== Methanococcus maripaludis trpB (Tryptophan synthase beta chain) [Q6LYI8] ==

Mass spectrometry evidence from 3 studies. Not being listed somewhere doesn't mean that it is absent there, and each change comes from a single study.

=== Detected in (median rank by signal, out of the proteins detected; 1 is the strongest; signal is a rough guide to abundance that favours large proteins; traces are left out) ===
- cultured cells; rank 460 of 730 (3 studies, 340 to 560)
- cultured cells (Methanococcus maripaludis with Desulfovibrio vulgaris); rank 1800 of 3000 (1 study)

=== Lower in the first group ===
- syntrophic coculture of Methanococcus maripaludis and Desulfovibrio vulgaris | HR2 coculture sample 300 vs ancestral coculture | 3x (n=5)
- syntrophic coculture of Methanococcus maripaludis and Desulfovibrio vulgaris | HR2 coculture sample 1000 vs ancestral coculture | 4.2x (n=5)